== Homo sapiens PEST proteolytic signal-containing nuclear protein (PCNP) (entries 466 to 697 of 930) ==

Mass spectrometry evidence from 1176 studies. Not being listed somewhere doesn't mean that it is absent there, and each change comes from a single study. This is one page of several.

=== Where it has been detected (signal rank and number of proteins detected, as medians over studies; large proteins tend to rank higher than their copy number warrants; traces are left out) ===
MRC-5 cells (Homo sapiens with Simian adenovirus Y25 with Severe acute respiratory syndrome coronavirus 2): #1900 of 5900 (1 study)
RPE1 cells: #1500 of 3800 (4 studies, 860 to 1800)
breast tumor: #1600 of 4400 (6 studies, 1500 to 1900)
Caki-1 cells: #1400 of 3400 (1 study)
SU.86.86 cells: #2200 of 7900 (1 study)
dermal interstitial fluid: #890 of 1300 (1 study)
head and neck squamous cell carcinoma tumor: #2400 of 9200 (1 study)
liver sinusoidal endothelial cells: #2100 of 6800 (1 study)
differentiated SH-SY5Y cells: #910 of 1300 (1 study)
ARPE-19 cells: #2000 of 6600 (2 studies, 1500 to 2600)
skin organoid epidermis: #2100 of 7100 (1 study)
MDA-MB-468 cells: #1900 of 5600 (5 studies, 1400 to 2300)
neutrophils: #1400 of 3000 (4 studies, 190 to 1900)
OE19 cells: #1400 of 3200 (1 study)
tonsil: #1800 of 5000 (1 study)
epidermis: #1300 of 2600 (1 study)
A549-hACE2 cells (Homo sapiens with Severe acute respiratory syndrome coronavirus 2): #2100 of 6700 (1 study)
A549-hACE2 cells: #2100 of 6700 (1 study)
HFFF2 cells (Homo sapiens with Human betaherpesvirus 5): #2100 of 6800 (1 study)
aortic valve: #1600 of 3800 (1 study)
brain: #1800 of 5100 (3 studies, 1600 to 2800)
Huh7 cells (Homo sapiens with Zika virus): #1100 of 1800 (1 study)
ECRF24 cells: #1500 of 3300 (1 study)
cerebellar cortex: #990 of 1500 (1 study)
Patu-T cells: #1300 of 2800 (1 study)
HGEK-16 gingival keratinocytes (Homo sapiens with Aggregatibacter aphrophilus with Aggregatibacter actinomycetemcomitans): #1500 of 3300 (1 study)
MRC-5 cells: #1800 of 4700 (2 studies, 1500 to 2000)
UM-UC-3 cells: #1900 of 5200 (1 study)
ACHN cells: #1500 of 3400 (1 study)
induced neurons: #2000 of 5900 (5 studies, 1400 to 2700)
AsPC-1 cells: #1600 of 4000 (3 studies, 1400 to 1700)
OECM-1 cells: #2100 of 6700 (1 study)
astrocytes: #1500 of 3200 (2 studies, 880 to 2100)
iPSC-derived cardiac cells: #2200 of 6800 (1 study)
HPAF-II cells: #1400 of 2700 (3 studies, 580 to 2500)
RC-K8 cells: #2300 of 7800 (1 study)
SCC13 cells: #1700 of 4400 (1 study)
pheochromocytoma cells: #1600 of 3600 (1 study)
KBM-7 cells: #2300 of 7500 (1 study)
RCC4 cells: #2100 of 6300 (1 study)
bone marrow reticulocytes: #1100 of 1700 (1 study)
nasal epithelium ALI culture: #1700 of 4300 (1 study)
HGEK-16 gingival keratinocytes (Homo sapiens with Aggregatibacter actinomycetemcomitans): #1500 of 3300 (1 study)
RERF-LC-KJ cells: #1500 of 3300 (1 study)
monocyte-derived macrophages: #2000 of 5700 (5 studies, 1400 to 3000)
podocytes: #1400 of 2700 (2 studies)
kidney: #1300 of 2500 (3 studies, 930 to 1800)
urothelial tumoroids: #1700 of 3800 (1 study)
iPSC-derived astrocytes: #2200 of 6900 (3 studies, 1400 to 3000)
nasal epithelium ALI culture (Homo sapiens with Severe acute respiratory syndrome coronavirus 2): #1800 of 4300 (1 study)
intestinal organoid monolayers (Homo sapiens with microbial community): #2100 of 6300 (1 study)
UMRC-2 cells: #1300 of 2400 (1 study)
blood platelets: #1500 of 3200 (3 studies, 1300 to 2200)
HFFF-TERT fibroblasts (Homo sapiens with Human betaherpesvirus 5): #2300 of 7000 (2 studies, 2100 to 2400)
Hep3B2.1-7 cells: #2200 of 6600 (1 study)
NCI-H1568 cells: #2300 of 7200 (1 study)
kidney cortex: #1600 of 3600 (2 studies, 340 to 2900)
Huh7 cells (Homo sapiens with Poliovirus): #1200 of 1800 (1 study)
NUGC-4 cells: #1300 of 2300 (1 study)
DKFZ-BT66 cells: #2100 of 5700 (1 study)
skin fibroblasts: #1700 of 3900 (8 studies, middle half 1500 to 1800)
bone marrow mesenchymal stem cells: #2300 of 7100 (1 study)
BT-474 cells: #2100 of 5800 (4 studies, 1800 to 2700)
myotubes: #1600 of 3500 (2 studies, 1100 to 2100)
metastatic tumor: #1300 of 2100 (1 study)
urothelial tumor cells: #1700 of 3700 (1 study)
Capan-2 cells: #1400 of 2400 (3 studies, 1000 to 2200)
SU-DIPGXIII cells: #1400 of 2600 (1 study)
451Lu cells: #1700 of 4000 (1 study)
JJN-3 cells: #2600 of 8400 (1 study)
osteosarcoma cells: #2300 of 7100 (1 study)
iPSC-derived cortical neurons: #2100 of 5500 (2 studies, 1400 to 2700)
pancreatic neuroendocrine neoplasm: #2300 of 7000 (1 study)
midbrain organoids: #1800 of 4400 (2 studies, 1600 to 2100)
AML blasts: #2100 of 5800 (2 studies, 2100 to 2200)
blood neutrophils: #1800 of 4200 (4 studies, 1200 to 2700)
LGG275 astrocytoma cells: #2000 of 5300 (1 study)
pancreas: #1900 of 4500 (5 studies, 1100 to 2100)
fibroblasts (Homo sapiens with Human betaherpesvirus 5): #2300 of 6900 (1 study)
colon: #1900 of 4600 (4 studies, 1400 to 2900)
pancreatic stroma: #2100 of 5300 (1 study)
lung tumor: #2300 of 6600 (3 studies, 2200 to 2700)
iPSC-derived macrophages: #2100 of 5300 (3 studies, 1600 to 5500)
CFPAC-1 cells: #1300 of 2200 (2 studies, 1200 to 1500)
HPNE cells: #2000 of 4900 (1 study)
OE33 cells: #1900 of 4600 (2 studies, 510 to 3300)
NCI-H2030 cells: #2100 of 5600 (2 studies, 2100 to 2200)
hepatic progenitor cells: #1700 of 3400 (1 study)
Ewing sarcoma xenograft tumors (Homo sapiens with Mus musculus): #2100 of 5600 (1 study)
primary hepatocytes: #2100 of 5400 (2 studies)
HLE-B3 cells: #2000 of 4600 (1 study)
Huh7 cells (Homo sapiens with Dengue virus): #1200 of 1800 (1 study)
HGEK-16 gingival keratinocytes: #1600 of 3100 (1 study)
kidney tubular epithelial cells: #2800 of 9200 (1 study)
anus: #1500 of 2600 (1 study)
cardiac organoids: #2100 of 5200 (2 studies, 1700 to 2500)
Hs 766T cells: #1400 of 2400 (2 studies)
muscle-tendon tissue: #1600 of 3000 (1 study)
mature monocyte-derived dendritic cells (Homo sapiens with human herpesvirus 2): #1800 of 3800 (1 study)
fibroblastic foci: #1500 of 2700 (1 study)
glioblastoma primary cells: #1600 of 3200 (1 study)
bladder cancer cell lines: #2000 of 4900 (1 study)
colorectal tumor: #2100 of 5100 (4 studies, 1400 to 2500)
iPSC-derived podocytes: #1700 of 3400 (1 study)
enteroids: #2400 of 6300 (1 study)
cultured adipocytes: #2300 of 6000 (1 study)
soleus muscle: #1800 of 3600 (1 study)
glioblastoma stem cells: #1700 of 3400 (1 study)
cerebellum: #1800 of 3700 (4 studies, 1400 to 1900)
NCI-H838 cells: #1700 of 3100 (1 study)
prostate: #2100 of 4700 (2 studies, 1800 to 2300)
exocrine pancreas parenchyma: #2300 of 5900 (1 study)
internal thoracic artery endothelial cells: #1700 of 3000 (1 study)
Expi293F cells: #1800 of 3400 (1 study)
meninges: #1500 of 2400 (1 study)
KYSE-270 cells: #2700 of 8300 (1 study)
RD cells (Homo sapiens with Enterovirus A71): #1500 of 2600 (1 study)
small airway: #1500 of 2600 (1 study)
transplanted colon organoids: #2100 of 4700 (1 study)
iPSC-derived midbrain progenitor cells: #2500 of 6700 (1 study)
MFM223 and MDA-MB-231 cells: #2500 of 6900 (1 study)
peripheral blood leukemia cells: #2300 of 5600 (3 studies, 1700 to 2500)
breast cell lines: #1500 of 2300 (1 study)
CD34+ bone marrow cells: #1900 of 4100 (1 study)
cerebral cortex: #2300 of 5600 (3 studies, 1900 to 3600)
left ventricle: #2300 of 5600 (4 studies, 1600 to 2900)
synovial membrane: #2600 of 7000 (1 study)
gingival fibroblasts (Homo sapiens with Human alphaherpesvirus 1): #2200 of 5200 (1 study)
HFF-1 cells (Homo sapiens with Human betaherpesvirus 5): #2200 of 5100 (1 study)
LN-229 cells: #1700 of 2900 (1 study)
valve interstitial cells: #2700 of 7600 (1 study)
Tig120 fibroblasts: #1800 of 3500 (1 study)
MUTZ-3 cells: #2000 of 4200 (1 study)
bone marrow mesenchymal stromal cells: #2400 of 5800 (1 study)
ovarian carcinoma: #2100 of 4400 (1 study)
HFE145 cells: #1500 of 2400 (1 study)
monocyte-derived dendritic cells: #1400 of 2100 (1 study)
induced hepatocytes: #2400 of 5900 (1 study)
CHME3 cells: #1900 of 3800 (1 study)
cervical squamous cell carcinoma cells: #2500 of 6300 (1 study)
endothelial cells: #2100 of 4300 (1 study)
A673 cells: #2400 of 5900 (2 studies, 2100 to 2800)
epithelium overlying fibroblastic foci: #1600 of 2500 (1 study)
frontal cortex: #2400 of 5500 (2 studies, 2100 to 2600)
interventricular septum: #2400 of 5400 (1 study)
skeletal muscle: #2100 of 4400 (4 studies, 120 to 2900)
liver metastasis: #2700 of 7000 (1 study)
NCI-H1650 cells: #1900 of 3300 (1 study)
kidney tubulointerstitium: #2700 of 6800 (1 study)
A1847 cells: #2100 of 4400 (1 study)
1321N1 cells: #3400 of 11000 (1 study)
EGI-1 cells: #2500 of 5800 (1 study)
adipose-derived stem cells: #1800 of 3100 (1 study)
OVCAR-8 cells: #2500 of 6000 (3 studies, 1100 to 3000)
KM12 cells: #2400 of 5500 (2 studies, 1900 to 3000)
right atrium: #2400 of 5200 (2 studies, 1900 to 2800)
granulosa cells: #2200 of 4600 (3 studies, 1200 to 3000)
low-density neutrophils: #1900 of 3200 (1 study)
kidney organoids: #2000 of 3800 (2 studies, 1200 to 2900)
GAMG cells: #2800 of 7000 (2 studies, 1500 to 4100)
Hs 578T cells: #2500 of 5600 (2 studies, 2200 to 2800)
TIG-3 cells: #2700 of 6700 (1 study)
HSMM-C3 cells: #2200 of 4100 (1 study)
stem cell-derived cardiomyocyte aggregates: #2100 of 4000 (1 study)
osteoblasts: #2900 of 7100 (1 study)
colon goblet cells: #2800 of 6800 (1 study)
jejunal enterocytes: #2700 of 6200 (1 study)
peripheral blood AML blasts: #2600 of 5500 (1 study)
platelets: #2000 of 3500 (3 studies, 2000 to 2400)
jejunal enteroids: #2900 of 6700 (1 study)
rectal cancer: #2200 of 4000 (1 study)
diffuse intrinsic pontine glioma cells: #1800 of 2600 (1 study)
KM12C cells: #2900 of 6800 (1 study)
RH36 cells: #2300 of 4300 (1 study)
liver spheroids: #2700 of 5900 (1 study)
prostate tumor orthograft (Homo sapiens with Mus musculus): #1800 of 2700 (1 study)
brown adipocytes: #2000 of 3100 (1 study)
OV231 cells: #3000 of 7200 (1 study)
lentoid bodies: #3400 of 8700 (1 study)
mature monocyte-derived dendritic cells: #2200 of 3800 (1 study)
MKL-1 cells (Homo sapiens with Merkel cell polyomavirus): #2300 of 3900 (1 study)
choroid plexus organoids: #2900 of 6300 (1 study)
WPMY-1 cells: #2100 of 3100 (1 study)
hepatic stellate cells: #3000 of 6400 (1 study)
patient-derived glioblastoma cells: #2400 of 4100 (1 study)
KM12SM cells: #3000 of 6700 (1 study)
thoracic aorta: #3100 of 6800 (1 study)
coronary artery smooth muscle cells: #2200 of 3600 (2 studies, 2200 to 2300)
kidney tubules: #2600 of 5000 (1 study)
dental pulp stem cells: #2500 of 4400 (1 study)
mature monocyte-derived dendritic cells (Homo sapiens with human herpesvirus 1): #2300 of 3800 (1 study)
hippocampus: #2600 of 4500 (2 studies, 2500 to 2600)
cancer-associated fibroblasts: #3100 of 6700 (2 studies, 2000 to 4300)
colon mucosa: #2300 of 3700 (2 studies, 2200 to 2400)
prefrontal cortex: #2700 of 5100 (2 studies, 1100 to 4400)
skin: #2700 of 4800 (3 studies, 560 to 2800)
TEX cells: #3200 of 6800 (1 study)
hepatocyte spheroids: #2300 of 3400 (2 studies, 2000 to 2500)
ileum: #2300 of 3500 (1 study)
SNU-423 cells: #3200 of 6600 (1 study)
macrophages: #2500 of 3900 (1 study)
LS1034 cells: #3600 of 7900 (1 study)
sperm: #2700 of 4500 (2 studies, 2600 to 2800)
iPSC-derived microglia: #3300 of 6700 (2 studies, 2900 to 3700)
PEO1 cells: #3200 of 6300 (1 study)
liver: #3000 of 5400 (7 studies, 1200 to 3600)
left atrium: #3000 of 5300 (1 study)
hepatocytes: #2700 of 4500 (5 studies, 2200 to 3400)
WaGa cells (Homo sapiens with Merkel cell polyomavirus): #2600 of 4200 (1 study)
jejunal mucosa: #3300 of 6400 (1 study)
intestinal epithelial cell monolayers: #3100 of 5500 (1 study)
OCI-Ly1 cells: #3700 of 7900 (1 study)
substantia nigra: #3000 of 5000 (2 studies, 2900 to 3200)
acute myeloid leukemia cells: #2900 of 4300 (1 study)
THP-1 macrophages (Homo sapiens with Vaccinia virus): #3700 of 7200 (1 study)
urinary bladder: #3000 of 4600 (1 study)
carotid atherosclerotic plaque: #2900 of 4400 (1 study)
pelvis: #3300 of 5400 (1 study)
placenta barrier model: #3900 of 7000 (1 study)
tumor pericytes: #3500 of 5600 (1 study)
vertebra: #3700 of 5700 (1 study)
germinal vesicle oocytes: #3800 of 6000 (1 study)
hippocampal graft (Homo sapiens with Mus musculus): #4300 of 7600 (1 study)
pelvis bone marrow: #3800 of 5500 (1 study)
myocardium: #4000 of 6000 (1 study)
differentiated neural progenitor cells: #4100 of 5900 (1 study)
white matter: #4600 of 6900 (1 study)
iPSC-derived endothelial cells: #4600 of 6700 (1 study)

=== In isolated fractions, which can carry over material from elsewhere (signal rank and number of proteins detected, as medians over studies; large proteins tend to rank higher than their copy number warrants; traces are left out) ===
UL3 cells, acid-soluble proteins: #14 of 340 (1 study)
MDA-MB-231 cells, perchloric acid-soluble fraction: #63 of 540 (1 study)
endothelial cell-pericyte junctions, cell-cell junctions: #110 of 630 (1 study)
OE21 cells, culture medium: #170 of 1200 (1 study)